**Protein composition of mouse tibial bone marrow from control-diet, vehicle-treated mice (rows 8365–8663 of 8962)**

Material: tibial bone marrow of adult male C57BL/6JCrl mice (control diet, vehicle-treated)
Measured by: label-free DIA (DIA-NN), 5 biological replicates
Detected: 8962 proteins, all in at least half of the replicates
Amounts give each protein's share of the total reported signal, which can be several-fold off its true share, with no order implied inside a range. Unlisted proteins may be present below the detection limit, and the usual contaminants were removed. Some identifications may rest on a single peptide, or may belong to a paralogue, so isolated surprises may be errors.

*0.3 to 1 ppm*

| gene | description |
| --- | --- |
| Afg2b | ATPase family gene 2 protein homolog B |
| Bag4 | BAG family molecular chaperone regulator 4 |
| Inpp5e | Phosphatidylinositol polyphosphate 5-phosphatase type IV |
| Rwdd2b | RWD domain-containing protein 2B |
| Taf13 | Transcription initiation factor TFIID subunit 13 |
| Zfp407 | Zinc finger protein 407 |

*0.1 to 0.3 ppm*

| symbol | name |
| --- | --- |
| 2310002L09Rik | RIKEN cDNA 2310002L09 gene |
| Abca2 | ATP-binding cassette sub-family A member 2 |
| Abcc10 | ATP-binding cassette sub-family C member 10 |
| Abl2 | Tyrosine-protein kinase ABL2 |
| Actg1 | Actin, cytoplasmic 2 |
| Actmap | Actin maturation protease |
| Adat1 | tRNA-specific adenosine deaminase 1 |
| Adcy2 | Adenylate cyclase type 2 |
| Adh7 | All-trans-retinol dehydrogenase [NAD(+)] ADH7 |
| Aebp2 | Zinc finger protein AEBP2 |
| Amy1 | Alpha-amylase 1 |
| Ank2 | Ankyrin-2 |
| Ankrd11 | Ankyrin repeat domain-containing protein 11 |
| Ankrd50 | Ankyrin repeat domain 50 |
| Ankrd9 | Ankyrin repeat domain-containing protein 9 |
| Ap5s1 | Adaptor-related protein 5 complex, sigma 1 subunit |
| Arhgap24 | Rho GTPase activating protein 24 |
| Arr3 | Arrestin-C |
| Arvcf | Splicing regulator ARVCF |
| Asb2 | Ankyrin repeat and SOCS box protein 2 |
| Atg4c | Cysteine protease ATG4C |
| Atp23 | Mitochondrial inner membrane protease ATP23 |
| Atxn1l | Ataxin-1-like |
| Axin1 | Axin-1 |
| B3galnt2 | UDP-GalNAc:beta-1,3-N-acetylgalactosaminyltransferase 2 |
| BC004004 | cDNA sequence BC004004 |
| Bfar | Bifunctional apoptosis regulator |
| Bhlha15 | Class A basic helix-loop-helix protein 15 |
| Caap1 | Caspase activity and apoptosis inhibitor 1 |
| Cables2 | CDK5 and ABL1 enzyme substrate 2 |
| Cadm3 | Cell adhesion molecule 3 |
| Camsap1 | Calmodulin regulated spectrin-associated protein 1 |
| Cav2 | Caveolin-2 |
| Ccdc69 | Coiled-coil domain-containing protein 69 |
| Cd276 | CD276 antigen |
| Cdc42bpa | Serine/threonine-protein kinase MRCK alpha |
| Cdk16 | Cyclin-dependent kinase 16 |
| Cdkn2aipnl | CDKN2AIP N-terminal-like protein |
| Cebpg | CCAAT/enhancer-binding protein gamma |
| Cecr2 | Chromatin remodeling regulator CECR2 |
| Cep162 | Centrosomal protein of 162 kDa |
| Cep97 | Centrosomal protein of 97 kDa |
| Cfap298 | Cilia- and flagella-associated protein 298 |
| Cfap410 | Cilia- and flagella-associated protein 410 |
| Cgref1 | Cell growth regulator with EF hand domain protein 1 |
| Chd6 | Chromodomain-helicase-DNA-binding protein 6 |
| Cnksr3 | Connector enhancer of kinase suppressor of ras 3 |
| Cntln | Centlein |
| Cpeb2 | Cytoplasmic polyadenylation element-binding protein 2 |
| Cr2 | Complement receptor type 2 |
| Crppa | D-ribitol-5-phosphate cytidylyltransferase |
| Cry1 | Cryptochrome-1 |
| Crygd/Cryga/Cryge/… | Gamma-crystallin D |
| Csnk1e | Casein kinase I isoform epsilon |
| Ctdsp2 | Carboxy-terminal domain RNA polymerase II polypeptide A small phosphatase 2 |
| Cyb561d2 | Transmembrane reductase CYB561D2 |
| Cyp27a1 | Sterol 26-hydroxylase, mitochondrial |
| Dclk2 | Serine/threonine-protein kinase DCLK2 |
| Dennd2b | DENN domain-containing protein 2B |
| Depdc5 | GATOR1 complex protein DEPDC5 |
| Derl3 | Derlin-3 |
| Det1 | DET1 homolog |
| Dgkq | Diacylglycerol kinase theta |
| Dhcr24 | Delta(24)-sterol reductase |
| Dlg3 | Disks large homolog 3 |
| Dph3 | Diphthamide biosynthesis protein 3 |
| Dse | Dermatan-sulfate epimerase |
| Dsp | Desmoplakin |
| Dtnb | Dystrobrevin beta |
| Dtx2 | Probable E3 ubiquitin-protein ligase DTX2 |
| Dtx3 | Probable E3 ubiquitin-protein ligase DTX3 |
| Duox1 | NAD(P)H oxidase (H2O2-forming) |
| Dyrk1b | Dual specificity tyrosine-phosphorylation-regulated kinase 1B |
| Ece1 | Endothelin-converting enzyme 1 |
| Entpd3 | Ectonucleoside triphosphate diphosphohydrolase 3 |
| Ephb4 | Ephrin type-B receptor 4 |
| Epm2a | Laforin |
| Ercc5 | DNA excision repair protein ERCC-5 |
| Eva1b | Protein eva-1 homolog B |
| Evi5 | Ecotropic viral integration site 5 protein |
| Fam185a | Protein FAM185A |
| Fam8a1 | Family with sequence similarity 8, member A1 |
| Fance | Fanconi anemia, complementation group E |
| Farp1 | FERM, ARHGEF and pleckstrin domain-containing protein 1 |
| Fas | Tumor necrosis factor receptor superfamily member 6 |
| Fbxl6 | F-box/LRR-repeat protein 6 |
| Fchsd1 | F-BAR and double SH3 domains protein 1 |
| Filip1l | Filamin A-interacting protein 1-like |
| Foxj2 | Forkhead box protein J2 |
| Foxn3 | Forkhead box protein N3 |
| Get1 | Guided entry of tail-anchored proteins factor 1 |
| Gfra2 | GDNF family receptor alpha-2 |
| Glipr1 | Glioma pathogenesis-related protein 1 |
| Glyctk | Glycerate kinase |
| Gm21992 | Predicted gene 21992 |
| Gm28778 | N(6)-L-threonylcarbamoyladenine synthase |
| Gm5431 | Predicted gene 5431 |
| Gm7694 | Predicted gene 7694 |
| Gngt2 | Guanine nucleotide-binding protein G(I)/G(S)/G(O) subunit gamma-T2 |
| Gsap | Gamma-secretase-activating protein |
| Gxylt2 | Glucoside xylosyltransferase 2 |
| Gypc | Glycophorin-C |
| Gzmb | Granzyme B(G,H) |
| Hax1 | HCLS1-associated protein X-1 |
| Hivep2 | Transcription factor HIVEP2 |
| Homer1 | Homer protein homolog 1 |
| Ice1 | Little elongation complex subunit 1 |
| Igf2bp1 | Insulin-like growth factor 2 mRNA-binding protein 1 |
| Ighv10-1 | Immunoglobulin heavy variable 10-1 |
| Ighv2-9-1 | Immunoglobulin heavy variable 2-9-1 |
| Igkv12-46 | Immunoglobulin kappa variable 12-46 |
| Igkv4-53 | Immunoglobulin kappa variable 4-53 |
| Ing1 | Inhibitor of growth protein 1 |
| Inip | SOSS complex subunit C |
| Ino80e | INO80 complex subunit E |
| Iqcb1 | IQ calmodulin-binding motif-containing protein 1 |
| Itga3 | Integrin alpha-3 |
| Itgb4 | Integrin beta-4 |
| Jam3 | Junctional adhesion molecule C |
| Kdm4c | Lysine-specific demethylase 4C |
| Kdm6b | Lysine-specific demethylase 6B |
| Kdm7a | Lysine-specific demethylase 7A |
| Klrb1c | Killer cell lectin-like receptor subfamily B member 1C |
| Lacc1 | Purine nucleoside phosphorylase LACC1 |
| Leng9 | Leukocyte receptor cluster member 9 |
| Leprotl1 | Leptin receptor overlapping transcript-like 1 |
| Lipt1 | Lipoyl amidotransferase LIPT1, mitochondrial |
| Lpar1 | Lysophosphatidic acid receptor 1 |
| Ltbp2 | Latent transforming growth factor beta binding protein 2 |
| Ltbp4 | Latent-transforming growth factor beta-binding protein 4 |
| Ltc4s | Leukotriene C4 synthase |
| Mafb | Transcription factor MafB |
| Map7 | Ensconsin |
| Maskbp3 | Multiple ankyrin repeats single KH domain binding protein 3 |
| Mast2 | Microtubule-associated serine/threonine-protein kinase 2 |
| Mastl | Serine/threonine-protein kinase greatwall |
| Mctp1 | Multiple C2 and transmembrane domain-containing protein 1 |
| Metap1d | Methionine aminopeptidase 1D, mitochondrial |
| Mettl25 | Probable methyltransferase-like protein 25 |
| Mfsd14b | Hippocampus abundant transcript-like protein 1 |
| Mgme1 | Mitochondrial genome maintenance exonuclease 1 |
| Mis18a | Protein Mis18-alpha |
| Mlxip | MLX-interacting protein |
| MNCb-2990 | Uncharacterized protein C14orf119 homolog |
| Mnd1 | Meiotic nuclear division protein 1 homolog |
| Mpnd | MPN domain-containing protein |
| Ms4a3 | Membrane-spanning 4-domains subfamily A member 3 |
| Mtrr | Methionine synthase reductase |
| Mutyh | Adenine DNA glycosylase |
| Mysm1 | Deubiquitinase MYSM1 |
| N4bp2l2 | NEDD4-binding protein 2-like 2 |
| Nab2 | NGFI-A-binding protein 2 |
| Nbeal1 | Neurobeachin like 1 |
| Net1 | Neuroepithelial cell-transforming gene 1 protein |
| Nf2 | Merlin |
| Nkapd1 | NKAP domain containing 1 |
| Noct | Nocturnin |
| Nrbp2 | Nuclear receptor-binding protein 2 |
| Nrgn | Neurogranin |
| Nxpe2 | Neurexophilin and PC-esterase domain family, member 2 |
| Ofd1 | Centriole and centriolar satellite protein OFD1 |
| Osmr | Oncostatin-M-specific receptor subunit beta |
| Papln | Papilin |
| Pcyt1b | Choline-phosphate cytidylyltransferase B |
| Pde4a | 3',5'-cyclic-AMP phosphodiesterase 4A |
| Pdik1l | non-specific serine/threonine protein kinase |
| Peli3 | E3 ubiquitin-protein ligase pellino homolog |
| Pex10 | Peroxisome biogenesis factor 10 |
| Pex11g | Peroxisomal membrane protein 11C |
| Plcl1 | Inactive phospholipase C-like protein 1 |
| Pld2 | Phospholipase D2 |
| Plek2 | Pleckstrin-2 |
| Plekhg1 | Pleckstrin homology domain containing, family G (with RhoGef domain) member 1 |
| Plxdc1 | Plexin domain-containing protein 1 |
| Polk | DNA polymerase kappa |
| Pomt1 | Protein O-mannosyl-transferase 1 |
| Pot1b | Protection of telomeres protein 1 |
| Ppp1r14a | Protein phosphatase 1 regulatory subunit 14A |
| Ppp3cc | Serine/threonine-protein phosphatase 2B catalytic subunit gamma isoform |
| Ptp4a3 | Protein tyrosine phosphatase type IVA 3 |
| Ptprf | Receptor-type tyrosine-protein phosphatase F |
| Pvr | Poliovirus receptor |
| Pyroxd2 | Pyridine nucleotide-disulfide oxidoreductase domain-containing protein 2 |
| Rad51b | DNA repair protein RAD51 homolog 2 |
| Rbm12b1 | RNA-binding protein 12B-A |
| Rfwd3 | E3 ubiquitin-protein ligase RFWD3 |
| Rfx3 | Transcription factor RFX3 |
| Rfxank | DNA-binding protein RFXANK |
| Rgl3 | Ral guanine nucleotide dissociation stimulator-like 3 |
| Rlf | Rearranged L-myc fusion sequence |
| Rmdn2 | Regulator of microtubule dynamics protein 2 |
| Rnaseh1 | Ribonuclease H1 |
| Rnf115 | E3 ubiquitin-protein ligase RNF115 |
| Rpap2 | Putative RNA polymerase II subunit B1 CTD phosphatase Rpap2 |
| Rrn3 | RNA polymerase I-specific transcription initiation factor RRN3 |
| Rsl1 | Regulator of sex limited protein 1 |
| Rtel1 | Regulator of telomere elongation helicase 1 |
| Rtn1 | Reticulon-1 |
| Rufy2 | RUN and FYVE domain-containing protein 2 |
| Rundc1 | RUN domain-containing protein 1 |
| S1pr1 | Sphingosine 1-phosphate receptor 1 |
| Scap | Sterol regulatory element-binding protein cleavage-activating protein |
| Sec61a2 | Protein transport protein Sec61 subunit alpha isoform 2 |
| Sh2b3 | SH2B adapter protein 3 |
| Sh3tc2 | SH3 domain and tetratricopeptide repeat-containing protein 2 |
| Shfl | Shiftless antiviral inhibitor of ribosomal frameshifting protein homolog |
| Shroom2 | Protein Shroom2 |
| Sit1 | Signaling threshold-regulating transmembrane adapter 1 |
| Skt | Sickle tail protein |
| Sla2 | Src-like-adapter 2 |
| Slc16a6 | Monocarboxylate transporter 7 |
| Slc22a15 | Solute carrier family 22 member 15 |
| Slc25a28 | Mitoferrin-2 |
| Slc25a42 | Mitochondrial coenzyme A transporter SLC25A42 |
| Slc25a46 | Mitochondrial outer membrane protein SLC25A46 |
| Slc26a1 | Sulfate anion transporter 1 |
| Slc2a8 | Solute carrier family 2, facilitated glucose transporter member 8 |
| Slc35c2 | Solute carrier family 35 member C2 |
| Slc35d1 | Nucleotide sugar transporter SLC35D1 |
| Slco3a1 | Solute carrier organic anion transporter family member 3A1 |
| Slco4c1 | Solute carrier organic anion transporter family member 4C1 |
| Slurp1 | Secreted Ly6/Plaur domain containing 1 |
| Slx4 | Structure-specific endonuclease subunit SLX4 |
| Smad1 | Mothers against decapentaplegic homolog 1 |
| Smim13 | Small integral membrane protein 13 |
| Snrnp35 | U11/U12 small nuclear ribonucleoprotein 35 kDa protein |
| Snrnp48 | U11/U12 small nuclear ribonucleoprotein 48 kDa protein |
| Snx19 | Sorting nexin-19 |
| Snx21 | Sorting nexin-21 |
| Sparcl1 | SPARC-like protein 1 |
| Spns3 | Protein spinster homolog 3 |
| Spp2 | Secreted phosphoprotein 24 |
| Srf | Serum response factor |
| Srgap3 | SLIT-ROBO Rho GTPase-activating protein 3 |
| Ssx2ip | Afadin- and alpha-actinin-binding protein |
| Ston1 | Stonin-1 |
| Sufu | Suppressor of fused homolog |
| Svbp | Small vasohibin-binding protein |
| Syde1 | Rho GTPase-activating protein SYDE1 |
| Taf11 | Transcription initiation factor TFIID subunit 11 |
| Tatdn3 | TatD DNase domain containing 3 |
| Tbc1d31 | TBC1 domain family member 31 |
| Tent5a | Terminal nucleotidyltransferase 5A |
| Tep1 | Telomerase protein component 1 |
| Tet3 | Methylcytosine dioxygenase TET3 |
| Tfap4 | Transcription factor AP4 |
| Tfpt | TCF3 fusion partner homolog |
| Thbs2 | Thrombospondin-2 |
| Thrsp | Thyroid hormone-inducible hepatic protein |
| Ticam1 | TIR domain-containing adapter molecule 1 |
| Tlcd2 | TLC domain-containing protein 2 |
| Tmem181a | Transmembrane protein 181A |
| Tmem222 | Transmembrane protein 222 |
| Tmem94 | Transmembrane protein 94 |
| Tnfsf13 | Tumor necrosis factor ligand superfamily member 13 |
| Topors | E3 ubiquitin-protein ligase Topors |
| Tp53rkb | EKC/KEOPS complex subunit Tp53rkb |
| Tpgs1 | Tubulin polyglutamylase complex subunit 1 |
| Trim2 | Tripartite motif-containing protein 2 |
| Trim35 | E3 ubiquitin-protein ligase TRIM35 |
| Trio | Triple functional domain protein |
| Tsen2 | tRNA-splicing endonuclease subunit Sen2 |
| Ttl | Tubulin--tyrosine ligase |
| Twsg1 | Twisted gastrulation protein homolog 1 |
| Tyw3 | tRNA wybutosine-synthesizing protein 3 homolog |
| Ube2w | Ubiquitin-conjugating enzyme E2 W |
| Ubxn2a | UBX domain-containing protein 2A |
| Ung | Uracil DNA glycosylase |
| Ushbp1 | Harmonin-binding protein USHBP1 |
| Usp18 | Ubl carboxyl-terminal hydrolase 18 |
| Usp28 | Ubiquitin carboxyl-terminal hydrolase 28 |
| Vamp2 | Vesicle-associated membrane protein 2 |
| Vcpkmt | Protein N-lysine methyltransferase METTL21D |
| Vhl | von Hippel-Lindau disease tumor suppressor |
| Vopp1 | WW domain binding protein VOPP1 |
| Vsnl1 | Visinin-like protein 1 |
| Whamm | WASP homolog-associated protein with actin, membranes and microtubules |
| Yaf2 | YY1-associated factor 2 |
| Yju2b | Probable splicing factor YJU2B |
| Zbtb20 | Zinc finger and BTB domain-containing protein 20 |
| Zbtb7b | Zinc finger and BTB domain-containing protein 7B |
| Zc3h12d | Zinc finger CCCH type containing 12D |
| Zcchc9 | Zinc finger CCHC domain-containing protein 9 |
| Zfp180 | Zinc finger protein 180 |
| Zfp617 | Zfp617 protein |
| Zfp866 | Zinc finger protein 866 |
| Zfyve16 | Zinc finger FYVE domain-containing protein 16 |
| Zhx1 | Zinc fingers and homeoboxes protein 1 |
| Zhx3 | Zinc fingers and homeoboxes protein 3 |
| Zkscan3 | Zinc finger protein with KRAB and SCAN domains 3 |
| Znf652 | Zinc finger protein 652 |
| Znhit6 | Box C/D snoRNA protein 1 |
| Zzz3 | ZZ-type zinc finger-containing protein 3 |